== TUBA4A Tubulin alpha chain, Ovis aries ==

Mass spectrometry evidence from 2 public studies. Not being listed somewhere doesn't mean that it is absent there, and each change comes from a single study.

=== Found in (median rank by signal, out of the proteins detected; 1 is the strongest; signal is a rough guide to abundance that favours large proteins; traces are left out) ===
liver; rank 760 of 4800 (1 study)

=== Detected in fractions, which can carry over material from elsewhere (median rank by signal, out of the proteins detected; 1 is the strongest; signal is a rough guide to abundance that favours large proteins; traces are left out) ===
amniotic epithelial cells, culture medium; rank 340 of 2400 (1 study)
amniotic epithelial cells, microvesicle-depleted culture medium; rank 380 of 2100 (1 study)